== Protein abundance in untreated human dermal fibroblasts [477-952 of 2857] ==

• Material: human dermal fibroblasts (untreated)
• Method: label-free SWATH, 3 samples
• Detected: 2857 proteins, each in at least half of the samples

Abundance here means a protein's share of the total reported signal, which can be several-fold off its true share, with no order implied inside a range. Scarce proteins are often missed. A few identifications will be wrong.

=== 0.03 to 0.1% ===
• ALDH1L2 (Mitochondrial 10-formyltetrahydrofolate dehydrogenase)
• ALDH9A1 (4-trimethylaminobutyraldehyde dehydrogenase)
• APRT (Adenine phosphoribosyltransferase)
• ARHGAP1 (Rho GTPase-activating protein 1)
• ATP5PO (ATP synthase peripheral stalk subunit OSCP, mitochondrial)
• BAX (Apoptosis regulator BAX)
• CAPG (Macrophage-capping protein)
• CAPNS1 (Calpain small subunit 1)
• COPS4 (COP9 signalosome complex subunit 4)
• COX4I1 (Cytochrome c oxidase subunit 4 isoform 1, mitochondrial)
• CPNE1 (Copine-1)
• CTPS1 (CTP synthase 1)
• EIF2S2 (Eukaryotic translation initiation factor 2 subunit 2)
• EIF3E (Eukaryotic translation initiation factor 3 subunit E)
• EIF4H (Eukaryotic translation initiation factor 4H)
• ELAVL1 (ELAV-like protein 1)
• HDGF (Hepatoma-derived growth factor)
• HNRNPUL2 (Heterogeneous nuclear ribonucleoprotein U-like protein 2)
• ILK (Scaffold protein ILK)
• LMAN2 (Vesicular integral-membrane protein VIP36)
• LPP (Lipoma-preferred partner)
• MARS1 (Methionine--tRNA ligase, cytoplasmic)
• PAPSS2 (Bifunctional 3'-phosphoadenosine 5'-phosphosulfate synthase 2)
• PCNA (Proliferating cell nuclear antigen)
• PGM3 (Phosphoacetylglucosamine mutase)
• PSMC1 (26S proteasome regulatory subunit 4)
• PSMC3 (26S proteasome regulatory subunit 6A)
• RNPEP (Aminopeptidase B)
• RPL24 (Large ribosomal subunit protein eL24)
• RPS10 (Small ribosomal subunit protein eS10)
• S100A10 (Protein S100-A10)
• STT3A (Dolichyl-diphosphooligosaccharide--protein glycosyltransferase subunit STT3A)
• UBR5 (E3 ubiquitin-protein ligase UBR5)
• XPO1 (Exportin-1)

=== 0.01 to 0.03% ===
• ABCE1 (ATP-binding cassette sub-family E member 1)
• ABRAXAS2 (BRISC complex subunit Abraxas 2)
• ACAA2 (3-ketoacyl-CoA thiolase, mitochondrial)
• ACAT1 (Acetyl-CoA acetyltransferase, mitochondrial)
• ACO2 (Aconitate hydratase, mitochondrial)
• ACSL3 (Fatty acid CoA ligase Acsl3)
• ACSS1 (Acetyl-coenzyme A synthetase 2-like, mitochondrial)
• ACTR1A (Alpha-centractin)
• ADAR (Double-stranded RNA-specific adenosine deaminase)
• ADSS2 (Adenylosuccinate synthetase isozyme 2)
• AHSA1 (Activator of 90 kDa heat shock protein ATPase homolog 1)
• AIFM1 (Apoptosis-inducing factor 1, mitochondrial)
• AIMP1 (Aminoacyl tRNA synthase complex-interacting multifunctional protein 1)
• AK3 (GTP:AMP phosphotransferase AK3, mitochondrial)
• AKR1B1 (Aldo-keto reductase family 1 member B1)
• ALCAM (CD166 antigen)
• ALDH18A1 (Delta-1-pyrroline-5-carboxylate synthase)
• ALDH2 (Aldehyde dehydrogenase, mitochondrial)
• AMPD2 (AMP deaminase 2)
• ANAPC1 (Anaphase-promoting complex subunit 1)
• ANP32A (Acidic leucine-rich nuclear phosphoprotein 32 family member A)
• ANP32B (Acidic leucine-rich nuclear phosphoprotein 32 family member B)
• AP1B1 (AP-1 complex subunit beta-1)
• AP1M1 (AP-1 complex subunit mu-1)
• AP2A2 (AP-2 complex subunit alpha-2)
• AP3B1 (AP-3 complex subunit beta-1)
• AP3D1 (AP-3 complex subunit delta-1)
• APEH (Acylamino-acid-releasing enzyme)
• APEX1 (DNA repair nuclease/redox regulator APEX1)
• API5 (Apoptosis inhibitor 5)
• APPL2 (DCC-interacting protein 13-beta)
• ARID1A (AT-rich interactive domain-containing protein 1A)
• ARL1 (ADP-ribosylation factor-like protein 1)
• ARPC1A (Actin-related protein 2/3 complex subunit 1A)
• ARPC1B (Actin-related protein 2/3 complex subunit 1B)
• ASNS (Asparagine synthetase [glutamine-hydrolyzing])
• ATL3 (Atlastin-3)
• ATP1B3 (Sodium/potassium-transporting ATPase subunit beta-3)
• ATP5F1C (ATP synthase F(1) complex subunit gamma, mitochondrial)
• ATP5F1D (ATP synthase F(1) complex subunit delta, mitochondrial)
• ATP5PB (ATP synthase peripheral stalk subunit b, mitochondrial)
• ATP5PD (ATP synthase peripheral stalk subunit d, mitochondrial)
• ATP6V1B2 (V-type proton ATPase subunit B, brain isoform)
• ATP6V1C1 (V-type proton ATPase subunit C 1)
• BAG2 (BAG family molecular chaperone regulator 2)
• BLVRA (Biliverdin reductase A)
• BUB3 (Mitotic checkpoint protein BUB3)
• C1QBP (Complement component 1 Q subcomponent-binding protein, mitochondrial)
• CAD (Multifunctional protein CAD)
• CAMK2D (Calcium/calmodulin-dependent protein kinase type II subunit delta)
• CAP2 (Adenylyl cyclase-associated protein 2)
• CAPRIN1 (Caprin-1)
• CAPZA2 (F-actin-capping protein subunit alpha-2)
• CAST (Calpastatin)
• CAT (Catalase)
• CCAR2 (Cell cycle and apoptosis regulator protein 2)
• CD63 (CD63 antigen)
• CD81 (CD81 antigen)
• CDC37 (Hsp90 co-chaperone Cdc37)
• CFL2 (Cofilin-2)
• CHD4 (Chromodomain-helicase-DNA-binding protein 4)
• CKAP5 (Cytoskeleton-associated protein 5)
• CKB (Creatine kinase B-type)
• CLTA (Clathrin light chain A)
• CLTB (Clathrin light chain B)
• CMPK1 (UMP-CMP kinase)
• CNDP2 (Cytosolic non-specific dipeptidase)
• CNOT1 (CCR4-NOT transcription complex subunit 1)
• CNP (2',3'-cyclic-nucleotide 3'-phosphodiesterase)
• COLGALT1 (Procollagen galactosyltransferase 1)
• COMT (Catechol O-methyltransferase)
• COPE (Coatomer subunit epsilon)
• COPS2 (COP9 signalosome complex subunit 2)
• CORO1B (Coronin-1B)
• CORO1C (Coronin-1C)
• CPNE3 (Copine-3)
• CPSF7 (Cleavage and polyadenylation specificity factor subunit 7)
• CRTAP (Cartilage-associated protein)
• CSDE1 (Cold shock domain-containing protein E1)
• CSK (Tyrosine-protein kinase CSK)
• CSRP2 (Cysteine and glycine-rich protein 2)
• CTBP1 (C-terminal-binding protein 1)
• CTSC (Dipeptidyl peptidase 1)
• CTSZ (Cathepsin Z)
• CUTA (Protein CutA)
• CYFIP1 (Cytoplasmic FMR1-interacting protein 1)
• DAD1 (Dolichyl-diphosphooligosaccharide--protein glycosyltransferase subunit DAD1)
• DBN1 (Drebrin)
• DBNL (Drebrin-like protein)
• DCTN3 (Dynactin subunit 3)
• DDX3X (ATP-dependent RNA helicase DDX3X)
• DDX5 (Probable ATP-dependent RNA helicase DDX5)
• DDX6 (Probable ATP-dependent RNA helicase DDX6)
• DEK (Protein DEK)
• DHX15 (ATP-dependent RNA helicase DHX15)
• DLD (Dihydrolipoyl dehydrogenase, mitochondrial)
• DLST (Dihydrolipoyllysine-residue succinyltransferase component of 2-oxoglutarate dehydrogenase complex, mitochondrial)
• DNAJB11 (DnaJ homolog subfamily B member 11)
• DNAJC13 (DnaJ homolog subfamily C member 13)
• DNM1L (Dynamin-1-like protein)
• DPP3 (Dipeptidyl peptidase 3)
• DPYSL3 (Dihydropyrimidinase-related protein 3)
• DSP (Desmoplakin)
• DTYMK (Thymidylate kinase)
• DYNC1I2 (Cytoplasmic dynein 1 intermediate chain 2)
• DYNC1LI2 (Cytoplasmic dynein 1 light intermediate chain 2)
• ECH1 (Delta(3,5)-Delta(2,4)-dienoyl-CoA isomerase, mitochondrial)
• ECHS1 (Enoyl-CoA hydratase, mitochondrial)
• EDC4 (Enhancer of mRNA-decapping protein 4)
• EFTUD2 (116 kDa U5 small nuclear ribonucleoprotein component)
• EHD3 (EH domain-containing protein 3)
• EHD4 (EH domain-containing protein 4)
• EIF2B4 (Translation initiation factor eIF2B subunit delta)
• EIF3D (Eukaryotic translation initiation factor 3 subunit D)
• EIF3F (Eukaryotic translation initiation factor 3 subunit F)
• EIF3I (Eukaryotic translation initiation factor 3 subunit I)
• EIF3M (Eukaryotic translation initiation factor 3 subunit M)
• EIF4A2 (Eukaryotic initiation factor 4A-II)
• EIF4G2 (Eukaryotic translation initiation factor 4 gamma 2)
• EIF5 (Eukaryotic translation initiation factor 5)
• EIF5B (Eukaryotic translation initiation factor 5B)
• EIF6 (Eukaryotic translation initiation factor 6)
• EMD (Emerin)
• EMILIN1 (EMILIN-1)
• ENAH (Protein enabled homolog)
• EPB41L2 (Band 4.1-like protein 2)
• ERGIC1 (Endoplasmic reticulum-Golgi intermediate compartment protein 1)
• ERLIN2 (Erlin-2)
• ERO1A (ERO1-like protein alpha)
• ERP29 (Endoplasmic reticulum resident protein 29)
• ESD (S-formylglutathione hydrolase)
• ESYT2 (Extended synaptotagmin-2)
• ETFA (Electron transfer flavoprotein subunit alpha, mitochondrial)
• ETHE1 (Persulfide dioxygenase ETHE1, mitochondrial)
• FAM114A1 (Protein NOXP20)
• FAM120A (Constitutive coactivator of PPAR-gamma-like protein 1)
• FARSA (Phenylalanine--tRNA ligase alpha subunit)
• FBLIM1 (Filamin-binding LIM protein 1)
• FBLN1 (Fibulin-1)
• FDPS (Farnesyl pyrophosphate synthase)
• FDXR (NADPH:adrenodoxin oxidoreductase, mitochondrial)
• FH (Fumarate hydratase, mitochondrial)
• FKBP3 (Peptidyl-prolyl cis-trans isomerase FKBP3)
• FLII (Protein flightless-1 homolog)
• FLOT1 (Flotillin-1)
• FLOT2 (Flotillin-2)
• FUBP1 (Far upstream element-binding protein 1)
• FUBP3 (Far upstream element-binding protein 3)
• FUS (RNA-binding protein FUS)
• FXR1 (RNA-binding protein FXR1)
• G3BP1 (Ras GTPase-activating protein-binding protein 1)
• GALK1 (Galactokinase)
• GART (Trifunctional purine biosynthetic protein adenosine-3)
• GLB1 (Beta-galactosidase)
• GLG1 (Golgi apparatus protein 1)
• GLO1 (Lactoylglutathione lyase)
• GLRX3 (Glutaredoxin-3)
• GLS (Glutaminase kidney isoform, mitochondrial)
• GLUD1 (Glutamate dehydrogenase 1, mitochondrial)
• GMPS (GMP synthase [glutamine-hydrolyzing])
• GNB2 (Guanine nucleotide-binding protein G(I)/G(S)/G(T) subunit beta-2)
• GOLGB1 (Golgin subfamily B member 1)
• GOT1 (Aspartate aminotransferase, cytoplasmic)
• GPC1 (Glypican-1)
• GPD2 (Glycerol-3-phosphate dehydrogenase, mitochondrial)
• GPS1 (COP9 signalosome complex subunit 1)
• GPX8 (Probable glutathione peroxidase 8)
• GRHPR (Glyoxylate reductase/hydroxypyruvate reductase)
• GSS (Glutathione synthetase)
• GSTK1 (Glutathione S-transferase kappa 1)
• GSTM3 (Glutathione S-transferase Mu 3)
• H4C1 (Histone H4)
• HACD3 (Very-long-chain (3R)-3-hydroxyacyl-CoA dehydratase 3)
• HARS1 (Histidine--tRNA ligase, cytoplasmic)
• HERC4 (Probable E3 ubiquitin-protein ligase HERC4)
• HEXA (Beta-hexosaminidase subunit alpha)
• HEXB (Beta-hexosaminidase subunit beta)
• HGS (Hepatocyte growth factor-regulated tyrosine kinase substrate)
• HM13 (Signal peptide peptidase)
• HMGA1 (High mobility group protein HMG-I/HMG-Y)
• HMGB1 (High mobility group protein B1)
• HMGB2 (High mobility group protein B2)
• HNRNPDL (Heterogeneous nuclear ribonucleoprotein D-like)
• HNRNPH1 (Heterogeneous nuclear ribonucleoprotein H)
• HNRNPUL1 (Heterogeneous nuclear ribonucleoprotein U-like protein 1)
• HSPB6 (Heat shock protein beta-6)
• HSPH1 (Heat shock protein 105 kDa)
• HUWE1 (E3 ubiquitin-protein ligase HUWE1)
• IARS2 (Isoleucine--tRNA ligase, mitochondrial)
• IDH1 (Isocitrate dehydrogenase [NADP] cytoplasmic)
• IGF2BP2 (Insulin-like growth factor 2 mRNA-binding protein 2)
• IGF2R (Cation-independent mannose-6-phosphate receptor)
• IGFBP7 (Insulin-like growth factor-binding protein 7)
• IKBIP (Inhibitor of nuclear factor kappa-B kinase-interacting protein)
• ILF2 (Interleukin enhancer-binding factor 2)
• ITGA2 (Integrin alpha-2)
• ITGA3 (Integrin alpha-3)
• ITGA5 (Integrin alpha-5)
• ITGAV (Integrin alpha-V)
• KARS1 (Lysine--tRNA ligase)
• KLC1 (Kinesin light chain 1)
• LAMB2 (Laminin subunit beta-2)
• LAMC1 (Laminin subunit gamma-1)
• LAP3 (Cytosol aminopeptidase)
• LARP1 (La-related protein 1)
• LIMCH1 (LIM and calponin homology domains-containing protein 1)
• LMCD1 (LIM and cysteine-rich domains protein 1)
• LMOD1 (Leiomodin-1)
• LONP1 (Lon protease homolog, mitochondrial)
• LRPPRC (Leucine-rich PPR motif-containing protein, mitochondrial)
• LRRC47 (Leucine-rich repeat-containing protein 47)
• LTA4H (Leukotriene A-4 hydrolase)
• MANF (Mesencephalic astrocyte-derived neurotrophic factor)
• MAP1A (Microtubule-associated protein 1A)
• MAPK1 (Mitogen-activated protein kinase 1)
• MAPK12 (Mitogen-activated protein kinase 12)
• MAPRE1 (Microtubule-associated protein RP/EB family member 1)
• MBOAT7 (Membrane-bound acylglycerophosphatidylinositol O-acyltransferase MBOAT7)
• MCM3 (DNA replication licensing factor MCM3)
• MDN1 (Midasin)
• MESD (LRP chaperone MESD)
• MFGE8 (Lactadherin)
• MGST1 (Microsomal glutathione S-transferase 1)
• MPRIP (Myosin phosphatase Rho-interacting protein)
• MRC2 (C-type mannose receptor 2)
• MT-CO2 (Cytochrome c oxidase subunit 2)
• MTDH (Protein LYRIC)
• MYO1D (Unconventional myosin-Id)
• NAA15 (N-alpha-acetyltransferase 15, NatA auxiliary subunit)
• NAGK (N-acetyl-D-glucosamine kinase)
• NANS (N-acetylneuraminate-9-phosphate synthase)
• NAP1L1 (Nucleosome assembly protein 1-like 1)
• NAP1L4 (Nucleosome assembly protein 1-like 4)
• NAPA (Alpha-soluble NSF attachment protein)
• NCKAP1 (Nck-associated protein 1)
• NCLN (BOS complex subunit NCLN)
• NDUFS1 (NADH-ubiquinone oxidoreductase 75 kDa subunit, mitochondrial)
• NDUFS2 (NADH dehydrogenase [ubiquinone] iron-sulfur protein 2, mitochondrial)
• NEDD4 (E3 ubiquitin-protein ligase NEDD4)
• NEK7 (Serine/threonine-protein kinase Nek7)
• NME1 (Nucleoside diphosphate kinase A)
• NNT (NAD(P) transhydrogenase, mitochondrial)
• NPTN (Neuroplastin)
• NSFL1C (NSFL1 cofactor p47)
• NUCB1 (Nucleobindin-1)
• NUCB2 (Nucleobindin-2)
• NUP93 (Nuclear pore complex protein Nup93)
• OAT (Ornithine aminotransferase, mitochondrial)
• OSTC (Oligosaccharyltransferase complex subunit OSTC)
• OTUB1 (Ubiquitin thioesterase OTUB1)
• OXSR1 (Serine/threonine-protein kinase OSR1)
• PABPC1 (Polyadenylate-binding protein 1)
• PACSIN2 (Protein kinase C and casein kinase substrate in neurons protein 2)
• PALM2AKAP2 (PALM2-AKAP2 fusion protein)
• PARP1 (Poly [ADP-ribose] polymerase 1)
• PARVA (Alpha-parvin)
• PCBP2 (Poly(rC)-binding protein 2)
• PCMT1 (Protein-L-isoaspartate(D-aspartate) O-methyltransferase)
• PCOLCE (Procollagen C-endopeptidase enhancer 1)
• PCYOX1 (Prenylcysteine oxidase 1)
• PDAP1 (28 kDa heat- and acid-stable phosphoprotein)
• PDGFRB (Platelet-derived growth factor receptor beta)
• PDHB (Pyruvate dehydrogenase E1 component subunit beta, mitochondrial)
• PFN2 (Profilin-2)
• PGM2 (Phosphopentomutase)
• PGRMC2 (Membrane-associated progesterone receptor component 2)
• PITPNB (Phosphatidylinositol transfer protein beta isoform)
• PITRM1 (Presequence protease, mitochondrial)
• PLOD2 (Procollagen-lysine,2-oxoglutarate 5-dioxygenase 2)
• PLOD3 (Multifunctional procollagen lysine hydroxylase and glycosyltransferase LH3)
• PML (Protein PML)
• PNP (Purine nucleoside phosphorylase)
• POLR2A (DNA-directed RNA polymerase II subunit RPB1)
• PPA1 (Inorganic pyrophosphatase)
• PPP1CA (Serine/threonine-protein phosphatase PP1-alpha catalytic subunit)
• PPP1CB (Serine/threonine-protein phosphatase PP1-beta catalytic subunit)
• PPP1R7 (Protein phosphatase 1 regulatory subunit 7)
• PREP (Prolyl endopeptidase)
• PRKAG1 (5'-AMP-activated protein kinase subunit gamma-1)
• PRKAR1A (cAMP-dependent protein kinase type I-alpha regulatory subunit)
• PRPF19 (Pre-mRNA-processing factor 19)
• PRPF8 (Pre-mRNA-processing-splicing factor 8)
• PSMA2 (Proteasome subunit alpha type-2)
• PSMA7 (Proteasome subunit alpha type-7)
• PSMB2 (Proteasome subunit beta type-2)
• PSMB4 (Proteasome subunit beta type-4)
• PSMB5 (Proteasome subunit beta type-5)
• PSMB6 (Proteasome subunit beta type-6)
• PSMB7 (Proteasome subunit beta type-7)
• PSMC4 (26S proteasome regulatory subunit 6B)
• PSMC5 (26S proteasome regulatory subunit 8)
• PSMC6 (26S proteasome regulatory subunit 10B)
• PSMD12 (26S proteasome non-ATPase regulatory subunit 12)
• PSMD5 (26S proteasome non-ATPase regulatory subunit 5)
• PSMD6 (26S proteasome non-ATPase regulatory subunit 6)
• PSME1 (Proteasome activator complex subunit 1)
• PSME2 (Proteasome activator complex subunit 2)
• PTBP1 (Polypyrimidine tract-binding protein 1)
• PTGES3 (Prostaglandin E synthase 3)
• PTGR1 (Prostaglandin reductase 1)
• PTGS1 (Prostaglandin G/H synthase 1)
• PTPN1 (Tyrosine-protein phosphatase non-receptor type 1)
• PTPN14 (Tyrosine-protein phosphatase non-receptor type 14)
• PYGL (Glycogen phosphorylase, liver form)
• RAB14 (Ras-related protein Rab-14)
• RAB2A (Ras-related protein Rab-2A)
• RAB34 (Ras-related protein Rab-34)
• RAB6A (Ras-related protein Rab-6A)
• RABL3 (Rab-like protein 3)
• RAC1 (Ras-related C3 botulinum toxin substrate 1)
• RAD23B (UV excision repair protein RAD23 homolog B)
• RANBP1 (Ran-specific GTPase-activating protein)
• RAP1GDS1 (Rap1 GTPase-GDP dissociation stimulator 1)
• RBM12 (RNA-binding protein 12)
• RBM14 (RNA-binding protein 14)
• RBM3 (RNA-binding protein 3)
• RDX (Radixin)
• RECQL (ATP-dependent DNA helicase Q1)
• REEP5 (Receptor expression-enhancing protein 5)
• REXO2 (Oligoribonuclease, mitochondrial)
• RO60 (RNA-binding protein RO60)
• ROCK2 (Rho-associated protein kinase 2)
• RPL13A (Large ribosomal subunit protein uL13)
• RPL21 (Large ribosomal subunit protein eL21)
• RPL27A (Large ribosomal subunit protein uL15)
• RPL28 (Large ribosomal subunit protein eL28)
• RPL35A (Large ribosomal subunit protein eL33)
• RPL37A (Large ribosomal subunit protein eL43)
• RPS15 (Small ribosomal subunit protein uS19)
• RPS23 (Small ribosomal subunit protein uS12)
• RPS24 (Small ribosomal subunit protein eS24)
• RPS27L (Ribosomal protein eS27-like)
• RPS29 (Small ribosomal subunit protein uS14)
• RPS4X (Small ribosomal subunit protein eS4, X isoform)
• RRAS (Ras-related protein R-Ras)
• RRM1 (Ribonucleoside-diphosphate reductase large subunit)
• RSU1 (Ras suppressor protein 1)
• S100A13 (Protein S100-A13)
• S100A16 (Protein S100-A16)
• SARNP (SAP domain-containing ribonucleoprotein)
• SBDS (Ribosome maturation protein SBDS)
• SCARB2 (Lysosome membrane protein 2)
• SCFD1 (Sec1 family domain-containing protein 1)
• SEC23IP (SEC23-interacting protein)
• SEC24C (Protein transport protein Sec24C)
• SEC24D (Protein transport protein Sec24D)
• SEC61A1 (Protein transport protein Sec61 subunit alpha isoform 1)
• SEC61B (Protein transport protein Sec61 subunit beta)
• SEC63 (Translocation protein SEC63 homolog)
• SERBP1 (SERPINE1 mRNA-binding protein 1)
• SERPINB1 (Leukocyte elastase inhibitor)
• SF3B2 (Splicing factor 3B subunit 2)
• SF3B3 (Splicing factor 3B subunit 3)
• SFPQ (Splicing factor, proline- and glutamine-rich)
• SFXN3 (Sideroflexin-3)
• SH3BGRL (Adapter SH3BGRL)
• SH3GL1 (Endophilin-A2)
• SLC16A3 (Monocarboxylate transporter 4)
• SLC1A5 (Neutral amino acid transporter B(0))
• SLC25A1 (Tricarboxylate transport protein, mitochondrial)
• SLC25A5 (ADP/ATP translocase 2)
• SLC25A6 (ADP/ATP translocase 3)
• SLC3A2 (Amino acid transporter heavy chain SLC3A2)
• SNRNP200 (U5 small nuclear ribonucleoprotein 200 kDa helicase)
• SNRNP70 (U1 small nuclear ribonucleoprotein 70 kDa)
• SNRPD1 (Small nuclear ribonucleoprotein Sm D1)
• SNRPD2 (Small nuclear ribonucleoprotein Sm D2)
• SNRPD3 (Small nuclear ribonucleoprotein Sm D3)
• SNX1 (Sorting nexin-1)
• SNX2 (Sorting nexin-2)
• SNX3 (Sorting nexin-3)
• SNX6 (Sorting nexin-6)
• SNX9 (Sorting nexin-9)
• SOD1 (Superoxide dismutase [Cu-Zn])
• SRP54 (Signal recognition particle subunit SRP54)
• SRP68 (Signal recognition particle subunit SRP68)
• SRP72 (Signal recognition particle subunit SRP72)
• SRPRB (Signal recognition particle receptor subunit beta)
• SRSF7 (Serine/arginine-rich splicing factor 7)
• SSR4 (Translocon-associated protein subunit delta)
• STMN1 (Stathmin)
• STOM (Stomatin)
• STRAP (Serine-threonine kinase receptor-associated protein)
• SUB1 (Activated RNA polymerase II transcriptional coactivator p15)
• SUCLG1 (Succinate--CoA ligase [ADP/GDP-forming] subunit alpha, mitochondrial)
• SUCLG2 (Succinate--CoA ligase [GDP-forming] subunit beta, mitochondrial)
• SUGT1 (Protein SGT1 homolog)
• SUPT16H (FACT complex subunit SPT16)
• SWAP70 (Switch-associated protein 70)
• SYNE1 (Nesprin-1)
• TBCA (Tubulin-specific chaperone A)
• TBL2 (Transducin beta-like protein 2)
• TES (Testin)
• TFG (Protein TFG)
• TGFB1I1 (Transforming growth factor beta-1-induced transcript 1 protein)
• THRAP3 (Thyroid hormone receptor-associated protein 3)
• TMED2 (Transmembrane emp24 domain-containing protein 2)
• TMED7 (Transmembrane emp24 domain-containing protein 7)
• TMED9 (Transmembrane emp24 domain-containing protein 9)
• TMOD3 (Tropomodulin-3)
• TMPO (Lamina-associated polypeptide 2, isoforms beta/gamma)
• TMX1 (Thioredoxin-related transmembrane protein 1)
• TMX3 (Protein disulfide-isomerase TMX3)
• TNPO1 (Transportin-1)
• TOMM70 (Mitochondrial import receptor subunit TOM70)
• TPP1 (Tripeptidyl-peptidase 1)
• TPP2 (Tripeptidyl-peptidase 2)
• TPR (Nucleoprotein TPR)
• TPT1 (Translationally-controlled tumor protein)
• TRAP1 (Heat shock protein 75 kDa, mitochondrial)
• TRIOBP (TRIO and F-actin-binding protein)
• TRIP6 (Thyroid receptor-interacting protein 6)
• TSN (Translin)
• TUBB3 (Tubulin beta-3 chain)
• TWF2 (Twinfilin-2)
• TXNL1 (Thioredoxin-like protein 1)
• U2AF2 (Splicing factor U2AF 65 kDa subunit)
• UACA (Uveal autoantigen with coiled-coil domains and ankyrin repeats)
• UAP1 (UDP-N-acetylhexosamine pyrophosphorylase)
• UBA2 (SUMO-activating enzyme subunit 2)
• UBA3 (NEDD8-activating enzyme E1 catalytic subunit)
• UBA6 (Ubiquitin-like modifier-activating enzyme 6)
• UBAP2L (Ubiquitin-associated protein 2-like)
• UBE2K (Ubiquitin-conjugating enzyme E2 K)
• UBE2L3 (Ubiquitin-conjugating enzyme E2 L3)
• UBE2M (NEDD8-conjugating enzyme Ubc12)
• UBE2N (Ubiquitin-conjugating enzyme E2 N)
• UBR4 (E3 ubiquitin-protein ligase UBR4)
• UFD1 (Ubiquitin recognition factor in ER-associated degradation protein 1)
• UFL1 (E3 UFM1-protein ligase 1)
• UPF1 (Regulator of nonsense transcripts 1)
• UQCRC1 (Cytochrome b-c1 complex subunit 1, mitochondrial)
• USP14 (Ubiquitin carboxyl-terminal hydrolase 14)
• VAPA (Vesicle-associated membrane protein-associated protein A)
• VASN (Vasorin)
• VASP (Vasodilator-stimulated phosphoprotein)
• VDAC3 (Non-selective voltage-gated ion channel VDAC3)
• VKORC1 (Vitamin K epoxide reductase complex subunit 1)
• VPS26A (Vacuolar protein sorting-associated protein 26A)
• WDR77 (Methylosome protein WDR77)
• XPOT (Exportin-T)
• YKT6 (Synaptobrevin homolog YKT6)